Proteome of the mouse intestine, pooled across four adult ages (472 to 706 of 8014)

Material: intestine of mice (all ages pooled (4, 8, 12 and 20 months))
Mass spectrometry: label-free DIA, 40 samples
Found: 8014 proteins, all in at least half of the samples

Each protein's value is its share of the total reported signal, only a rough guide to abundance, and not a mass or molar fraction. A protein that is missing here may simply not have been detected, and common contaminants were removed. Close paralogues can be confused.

gene name,accession,name,share (%)
Ftl1,P29391,Ferritin light chain 1,0.036
Ca2,P00920,Carbonic anhydrase 2,0.036
Sfpq,Q8VIJ6,"Splicing factor, proline- and glutamine-rich",0.036
Lgals3,P16110,Galectin-3,0.036
Phb2,O35129,Prohibitin-2,0.036
Atp5mk,Q78IK2,"ATP synthase F(0) complex subunit k, mitochondrial",0.035
Pigr,O70570,Polymeric immunoglobulin receptor,0.035
Acadl,P51174,"Long-chain specific acyl-CoA dehydrogenase, mitochondrial",0.035
Igkv1-117,A0A140T8M0,Immunoglobulin kappa variable 1-117,0.035
Mvp,Q9EQK5,Major vault protein,0.035
S100g,P97816,Protein S100-G,0.035
Srsf1,Q6PDM2,Serine/arginine-rich splicing factor 1,0.035
Aldh9a1,Q9JLJ2,4-trimethylaminobutyraldehyde dehydrogenase,0.035
Ptbp2,Q91Z31,Polypyrimidine tract-binding protein 2,0.035
Serbp1,Q9CY58,SERPINE1 mRNA-binding protein 1,0.035
Gsn,P13020,Gelsolin,0.035
Mapk13,Q9Z1B7,Mitogen-activated protein kinase 13,0.034
Pgm5,Q8BZF8,Phosphoglucomutase-like protein 5,0.034
Cog1,Q9Z160,Conserved oligomeric Golgi complex subunit 1,0.034
Prpf19,Q99KP6,Pre-mRNA-processing factor 19,0.034
Lap3,Q9CPY7,Cytosol aminopeptidase,0.034
H2-K1,P01901,"H-2 class I histocompatibility antigen, K-B alpha chain",0.034
Mzb1,Q9D8I1,Marginal zone B- and B1-cell-specific protein,0.034
Psma4,Q9R1P0,Proteasome subunit alpha type-4,0.034
Gpx1,P11352,Glutathione peroxidase 1,0.034
Clic1,Q9Z1Q5,Chloride intracellular channel protein 1,0.034
Otc,P11725,"Ornithine transcarbamylase, mitochondrial",0.034
Pabpc1,P29341,Polyadenylate-binding protein 1,0.034
Ufm1,P61961,Ubiquitin-fold modifier 1,0.034
Nucb1,Q02819,Nucleobindin-1,0.034
Nkain4,Q9JMG4,Sodium/potassium-transporting ATPase subunit beta-1-interacting protein 4,0.034
Lcp1,Q61233,Plastin-2,0.034
Elob,P62869,Elongin-B,0.034
Hyou1,Q9JKR6,Hypoxia up-regulated protein 1,0.034
Tbca,P48428,Tubulin-specific chaperone A,0.034
Zranb2,Q9R020,Zinc finger Ran-binding domain-containing protein 2,0.033
Copb2,O55029,Coatomer subunit beta',0.033
Arf5,P84084,ADP-ribosylation factor 5,0.033
Naaladl1,Q7M758,Aminopeptidase NAALADL1,0.033
Pepd,Q11136,Xaa-Pro dipeptidase,0.033
Msn,P26041,Moesin,0.033
B2m,P01887,Beta-2-microglobulin,0.033
Hnrnpa1,P49312,Heterogeneous nuclear ribonucleoprotein A1,0.033
Ranbp1,P34022,Ran-specific GTPase-activating protein,0.033
Krt18,P05784,"Keratin, type I cytoskeletal 18",0.033
Ptbp1,P17225,Polypyrimidine tract-binding protein 1,0.033
Rpl39,P62892,Large ribosomal subunit protein eL39,0.033
Rab1a,P62821,Ras-related protein Rab-1A,0.032
Ppp2r1a,Q76MZ3,Serine/threonine-protein phosphatase 2A 65 kDa regulatory subunit A alpha isoform,0.032
H1-1,P43275,Histone H1.1,0.032
Cdh1,P09803,Cadherin-1,0.032
Coro1b,Q9WUM3,Coronin-1B,0.032
Pfkp,Q9WUA3,"ATP-dependent 6-phosphofructokinase, platelet type",0.032
Ywhag,P61982,14-3-3 protein gamma,0.032
Suclg1,Q9WUM5,"Succinate--CoA ligase [ADP/GDP-forming] subunit alpha, mitochondrial",0.032
Erp44,Q9D1Q6,Endoplasmic reticulum resident protein 44,0.032
Fhl1,P97447,Four and a half LIM domains protein 1,0.032
Ces2c,Q91WG0,Acylcarnitine hydrolase,0.032
Hnrnpm,Q9D0E1,Heterogeneous nuclear ribonucleoprotein M,0.032
Cav1,P49817,Caveolin-1,0.032
Lmnb1,P14733,Lamin-B1,0.031
Cct8,P42932,T-complex protein 1 subunit theta,0.031
Mocs3,A2BDX3,Adenylyltransferase and sulfurtransferase MOCS3,0.031
Enpep,P16406,Glutamyl aminopeptidase,0.031
Capzb,P47757,F-actin-capping protein subunit beta,0.031
Dpysl2,O08553,Dihydropyrimidinase-related protein 2,0.031
Hmgcs2,P54869,"Hydroxymethylglutaryl-CoA synthase, mitochondrial",0.031
Cct3,P80318,T-complex protein 1 subunit gamma,0.031
Rtn3,Q9ES97,Reticulon-3,0.031
Mapk1,P63085,Mitogen-activated protein kinase 1,0.031
Ddost,O54734,Dolichyl-diphosphooligosaccharide--protein glycosyltransferase 48 kDa subunit,0.031
Ube2l3,P68037,Ubiquitin-conjugating enzyme E2 L3,0.031
Sqor,Q9R112,"Sulfide:quinone oxidoreductase, mitochondrial",0.031
Hnrnpc,Q9Z204,Heterogeneous nuclear ribonucleoproteins C1/C2,0.031
Coro1a,O89053,Coronin-1A,0.031
Defa2/Defa3/Defa7/…,P28309,Alpha-defensin 2,0.031
Serpinc1,P32261,Antithrombin-III,0.031
Igkc,P01837,Immunoglobulin kappa constant,0.031
Pmm2,Q9Z2M7,Phosphomannomutase 2,0.031
Ehd2,Q8BH64,EH domain-containing protein 2,0.031
Hnrnph1,O35737,Heterogeneous nuclear ribonucleoprotein H,0.031
Cct2,P80314,T-complex protein 1 subunit beta,0.031
Coro1c,Q9WUM4,Coronin-1C,0.031
Ctsz,Q9WUU7,Cathepsin Z,0.031
Rps15,P62843,Small ribosomal subunit protein uS19,0.03
Fus,P56959,RNA-binding protein FUS,0.03
Psmb1,O09061,Proteasome subunit beta type-1,0.03
Skp1,Q9WTX5,S-phase kinase-associated protein 1,0.03
Dctn2,Q99KJ8,Dynactin subunit 2,0.03
Ganab,Q8BHN3,Neutral alpha-glucosidase AB,0.03
Arpc2,Q9CVB6,Actin-related protein 2/3 complex subunit 2,0.03
Sec31a,Q3UPL0,Protein transport protein Sec31A,0.03
Flnc,Q8VHX6,Filamin-C,0.03
Tma7,Q8K003,Translation machinery-associated protein 7,0.03
Srsf7,Q8BL97,Serine/arginine-rich splicing factor 7,0.03
Acadvl,P50544,"Very long-chain specific acyl-CoA dehydrogenase, mitochondrial",0.03
Gpx2,Q9JHC0,Glutathione peroxidase 2,0.03
Myo1a,O88329,Unconventional myosin-Ia,0.03
Nars1,Q8BP47,"Asparagine--tRNA ligase, cytoplasmic",0.029
Me2,Q99KE1,"NAD-dependent malic enzyme, mitochondrial",0.029
Phb1,P67778,Prohibitin 1,0.029
Synm,Q70IV5,Synemin,0.029
Gfpt1,P47856,Glutamine--fructose-6-phosphate aminotransferase [isomerizing] 1,0.029
Cldn7,Q9Z261,Claudin-7,0.029
Lta4h,P24527,Leukotriene A-4 hydrolase,0.029
Rps29,P62274,Small ribosomal subunit protein uS14,0.029
Cttn,Q60598,Src substrate cortactin,0.029
Tpd52,Q62393,Tumor protein D52,0.029
Gsr,P47791,"Glutathione reductase, mitochondrial",0.029
Mgst1,Q91VS7,Microsomal glutathione S-transferase 1,0.029
Plin3,Q9DBG5,Perilipin-3,0.029
Atp2a2,O55143,Sarcoplasmic/endoplasmic reticulum calcium ATPase 2,0.028
Rps23,P62267,Small ribosomal subunit protein uS12,0.028
Khsrp,Q3U0V1,Far upstream element-binding protein 2,0.028
Ndufab1,Q9CR21,"Acyl carrier protein, mitochondrial",0.028
Cd74,P04441,H-2 class II histocompatibility antigen gamma chain,0.028
Rad23b,P54728,UV excision repair protein RAD23 homolog B,0.028
Slmap,Q3URD3,Sarcolemmal membrane-associated protein,0.028
Ckm,P07310,Creatine kinase M-type,0.028
Ddx5,Q61656,Probable ATP-dependent RNA helicase DDX5,0.028
Actr3,Q99JY9,Actin-related protein 3,0.028
Mep1b,Q61847,Meprin A subunit beta,0.028
Surf4,Q64310,Surfeit locus protein 4,0.028
Idh2,P54071,"Isocitrate dehydrogenase [NADP], mitochondrial",0.028
Atp5mg,Q9CPQ8,"ATP synthase F(0) complex subunit g, mitochondrial",0.028
Sar1b,Q9CQC9,Small COPII coat GTPase SAR1B,0.028
Ephx2,P34914,Bifunctional epoxide hydrolase 2,0.028
Sord,Q64442,Sorbitol dehydrogenase,0.027
Acox1,Q9R0H0,Peroxisomal acyl-coenzyme A oxidase 1,0.027
Tfg,Q9Z1A1,TFG protein,0.027
Ctrl,Q9ER05,Chymopasin,0.027
Ndufb2,Q9CPU2,"NADH dehydrogenase [ubiquinone] 1 beta subcomplex subunit 2, mitochondrial",0.027
Palld,Q9ET54,Palladin,0.027
Psma7,Q9Z2U0,Proteasome subunit alpha type-7,0.027
Rbm3,O89086,RNA-binding protein 3,0.027
Acaa1a,Q921H8,"3-ketoacyl-CoA thiolase A, peroxisomal",0.027
Col5a1,O88207,Collagen alpha-1(V) chain,0.027
Rtn4,Q99P72,Reticulon-4,0.027
Ppp2ca,P63330,Serine/threonine-protein phosphatase 2A catalytic subunit alpha isoform,0.027
Fbp2,P70695,"Fructose-1,6-bisphosphatase isozyme 2",0.027
Hdgf,P51859,Hepatoma-derived growth factor,0.027
Aoc3,O70423,Amine oxidase [copper-containing] 3,0.027
Cat,P24270,Catalase,0.027
Acadm,P45952,"Medium-chain specific acyl-CoA dehydrogenase, mitochondrial",0.027
2210010C04Rik,Q9CPN9,RIKEN cDNA 2210010C04 gene,0.027
Timm13,P62075,Mitochondrial import inner membrane translocase subunit Tim13,0.027
Ddt,O35215,D-dopachrome decarboxylase,0.027
Stt3a,P46978,Dolichyl-diphosphooligosaccharide--protein glycosyltransferase subunit STT3A,0.027
Chchd3,Q9CRB9,MICOS complex subunit Mic19,0.027
Mrpl12,Q9DB15,Large ribosomal subunit protein bL12m,0.027
Snrpb/Snrpn,P27048,Small nuclear ribonucleoprotein-associated protein B,0.027
Pdha1,P35486,"Pyruvate dehydrogenase E1 component subunit alpha, somatic form, mitochondrial",0.026
Maob,Q8BW75,Amine oxidase [flavin-containing] B,0.026
Ptgr1,Q91YR9,Prostaglandin reductase 1,0.026
Acp1,Q9D358,Low molecular weight phosphotyrosine protein phosphatase,0.026
Cyp3a13,Q64464,Cytochrome P450 3A13,0.026
Ugt2b34,Q8K154,UDP-glucuronosyltransferase,0.026
Ethe1,Q9DCM0,"Persulfide dioxygenase ETHE1, mitochondrial",0.026
Cuta,Q9CQ89,Protein CutA,0.026
Cct7,P80313,T-complex protein 1 subunit eta,0.026
Nt5c,Q9JM14,"5'(3')-deoxyribonucleotidase, cytosolic type",0.026
Iqgap1,Q9JKF1,Ras GTPase-activating-like protein IQGAP1,0.026
Ndufs4,Q9CXZ1,"NADH dehydrogenase [ubiquinone] iron-sulfur protein 4, mitochondrial",0.026
Glrx,Q9QUH0,Glutaredoxin-1,0.026
Smim24,Q0VG18,Small integral membrane protein 24,0.026
Adk,P55264,Adenosine kinase,0.025
Psma3,O70435,Proteasome subunit alpha type-3,0.025
Sucla2,Q9Z2I9,"Succinate--CoA ligase [ADP-forming] subunit beta, mitochondrial",0.025
Ndufs1,Q91VD9,"NADH-ubiquinone oxidoreductase 75 kDa subunit, mitochondrial",0.025
G3bp1,P97855,Ras GTPase-activating protein-binding protein 1,0.025
Ywhab,Q9CQV8,14-3-3 protein beta/alpha,0.025
Eif4b,Q8BGD9,Eukaryotic translation initiation factor 4B,0.025
Xdh,Q00519,Xanthine dehydrogenase/oxidase,0.025
Dhrs1,Q99L04,Dehydrogenase/reductase SDR family member 1,0.025
Rab5c,P35278,Ras-related protein Rab-5C,0.025
Fkbp2,P45878,Peptidyl-prolyl cis-trans isomerase FKBP2,0.025
Echs1,Q8BH95,"Enoyl-CoA hydratase, mitochondrial",0.025
Ptms,Q9D0J8,Parathymosin,0.025
Gstm3,P19639,Glutathione S-transferase Mu 3,0.025
Decr1,Q9CQ62,"2,4-dienoyl-CoA reductase [(3E)-enoyl-CoA-producing], mitochondrial",0.025
Ctnnd1,P30999,Catenin delta-1,0.025
Ca3,P16015,Carbonic anhydrase 3,0.025
Nedd8,P29595,Ubiquitin-like protein NEDD8,0.025
Gna11,P21278,Guanine nucleotide-binding protein subunit alpha-11,0.025
Cct5,P80316,T-complex protein 1 subunit epsilon,0.025
Tbc1d8b,A3KGB4,TBC1 domain family member 8B,0.024
Txnrd1,Q9JMH6,"Thioredoxin reductase 1, cytoplasmic",0.024
Zc3hav1,Q3UPF5,Zinc finger CCCH-type antiviral protein 1,0.024
Serpina3k,P07759,Serine protease inhibitor A3K,0.024
Snrpe,P62305,Small nuclear ribonucleoprotein E,0.024
Cavin2,Q63918,Caveolae-associated protein 2,0.024
Ybx1,P62960,Y-box-binding protein 1,0.024
Ppl,Q9R269,Periplakin,0.024
Lypla1,P97823,Acyl-protein thioesterase 1,0.024
Adh5,P28474,Alcohol dehydrogenase class-3,0.024
Plec,Q9QXS1,Plectin,0.024
Suclg2,Q9Z2I8,"Succinate--CoA ligase [GDP-forming] subunit beta, mitochondrial",0.024
Timm8a1,Q9WVA2,Mitochondrial import inner membrane translocase subunit Tim8 A,0.024
Cct4,P80315,T-complex protein 1 subunit delta,0.024
Eif4e,P63073,Eukaryotic translation initiation factor 4E,0.024
Rbbp7,Q60973,Histone-binding protein RBBP7,0.024
Vamp3,P63024,Vesicle-associated membrane protein 3,0.024
Sod2,P09671,"Superoxide dismutase [Mn], mitochondrial",0.024
Cpb1,B2RS76,carboxypeptidase B1 (Tissue),0.024
Ceacam1,P31809,Cell adhesion molecule CEACAM1,0.024
Got1,P05201,"Aspartate aminotransferase, cytoplasmic",0.024
H2-Aa,P14434,"H-2 class II histocompatibility antigen, A-B alpha chain",0.024
Scin,Q60604,Scinderin,0.024
Mtch2,Q791V5,Mitochondrial carrier homolog 2,0.024
Casp7,P97864,Caspase-7,0.024
Copa,Q8CIE6,Coatomer subunit alpha,0.024
Opa1,P58281,"Dynamin-like GTPase OPA1, mitochondrial",0.024
Ctnnb1,Q02248,Catenin beta-1,0.024
Atic,Q9CWJ9,Bifunctional purine biosynthesis protein ATIC,0.024
Cldn3,Q9Z0G9,Claudin-3,0.024
Dpep1,P31428,Dipeptidase 1,0.024
Cct6a,P80317,T-complex protein 1 subunit zeta,0.023
Ugt2a3,Q8BWQ1,UDP-glucuronosyltransferase 2A3,0.023
Uchl1,Q9R0P9,Ubiquitin carboxyl-terminal hydrolase isozyme L1,0.023
Ak3,Q9WTP7,"GTP:AMP phosphotransferase AK3, mitochondrial",0.023
Gpd1l,Q3ULJ0,Glycerol-3-phosphate dehydrogenase 1-like protein,0.023
Ahcyl2,Q68FL4,Putative adenosylhomocysteinase 3,0.023
Tpm4,Q6IRU2,Tropomyosin alpha-4 chain,0.023
Rps24,P62849,Small ribosomal subunit protein eS24,0.023
Snd1,Q78PY7,Staphylococcal nuclease domain-containing protein 1,0.023
Eif6,O55135,Eukaryotic translation initiation factor 6,0.023
Fkbp4,P30416,Peptidyl-prolyl cis-trans isomerase FKBP4,0.023
Pnlip,Q6P8U6,Pancreatic triacylglycerol lipase,0.023
Txnl1,Q8CDN6,Thioredoxin-like protein 1,0.023
Ppp1r12b,Q8BG95,Protein phosphatase 1 regulatory subunit 12B,0.023
Aldh4a1,Q8CHT0,"Delta-1-pyrroline-5-carboxylate dehydrogenase, mitochondrial",0.023
Lima1,Q9ERG0,LIM domain and actin-binding protein 1,0.023
Smtn,Q921U8,Smoothelin,0.023
Prelp,Q9JK53,Prolargin,0.023
Oxct1,Q9D0K2,"Succinyl-CoA:3-ketoacid coenzyme A transferase 1, mitochondrial",0.023